Iron-sulfur cluster carrier protein (SAUSA300_2125), Staphylococcus aureus [A0A0H2XGU4]

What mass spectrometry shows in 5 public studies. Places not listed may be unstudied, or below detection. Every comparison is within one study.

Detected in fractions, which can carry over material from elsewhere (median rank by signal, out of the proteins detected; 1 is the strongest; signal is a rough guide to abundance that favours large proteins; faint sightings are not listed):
* cultured cells, culture medium | rank 360 of 1400 (1 study)

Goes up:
* growth on bovine serum vs growth on BHI — Staphylococcus aureus JE2 (MRSA) cultures grown on agar — 2.3-fold (n=5)
* growth in milk vs growth on BHI — Staphylococcus aureus JE2 (MRSA) cultures grown on agar — 3.3-fold (n=5)

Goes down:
* 500 µM 2,2-dipyridyl (6 h) vs untreated — Staphylococcus aureus USA300 LAC wild-type cells grown in TSB — 2-fold (n=3)
* 6 h vs 3 h of growth — secreted proteins from Staphylococcus aureus USA300 LAC cultures grown in TSB — 9.3-fold (n=4)
* 16 h vs 3 h of growth — secreted proteins from Staphylococcus aureus USA300 LAC cultures grown in TSB — 10-fold (n=4)
* cefazolin (16 µg/mL) vs untreated — Staphylococcus aureus USA300 JE2 cultures in BHI broth — 1.6-fold (n=3)

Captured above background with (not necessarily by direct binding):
* 3 µM L15 probe vs DMSO — Staphylococcus aureus USA300 Lac (JE2) cells, UV-irradiated, biotin-clicked and streptavidin-enriched — 7.6-fold (n=4)
* 6 µM L15 probe vs DMSO — Staphylococcus aureus USA300 Lac (JE2) cells, UV-irradiated, biotin-clicked and streptavidin-enriched — 11-fold (n=4)